# Arabidopsis thaliana At2g25240 (Serpin-Z10)

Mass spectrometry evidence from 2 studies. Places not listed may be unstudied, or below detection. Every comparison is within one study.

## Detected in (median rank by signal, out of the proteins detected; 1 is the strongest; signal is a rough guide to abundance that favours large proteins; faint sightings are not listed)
  whole plant | no. 7000 of 10000 (1 study)

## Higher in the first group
  nitrogen starvation vs control with nitrogen [Arabidopsis thaliana Col-0 plants]: 2.3× (n=4)

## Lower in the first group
  nitrogen starvation vs control with nitrogen, in atg5 knockout [Arabidopsis thaliana plants]: 3× (n=4)
  nitrogen starvation vs control with nitrogen, in atg8 nine-gene mutant [Arabidopsis thaliana plants]: 1.8× (n=4)